== Sus scrofa A0A287AE08, Disintegrin and metalloproteinase domain-containing protein 9 ==

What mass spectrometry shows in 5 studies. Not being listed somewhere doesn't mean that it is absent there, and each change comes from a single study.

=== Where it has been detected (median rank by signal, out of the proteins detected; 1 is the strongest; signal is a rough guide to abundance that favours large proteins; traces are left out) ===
  sperm: rank 130 of 1500 (2 studies, 79 to 170)
  sperm: rank 170 of 1700 (1 study)

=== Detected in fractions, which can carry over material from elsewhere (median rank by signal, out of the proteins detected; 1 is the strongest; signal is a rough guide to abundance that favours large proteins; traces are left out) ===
  seminal plasma, extracellular vesicles: rank 190 of 1400 (2 studies, 120 to 250)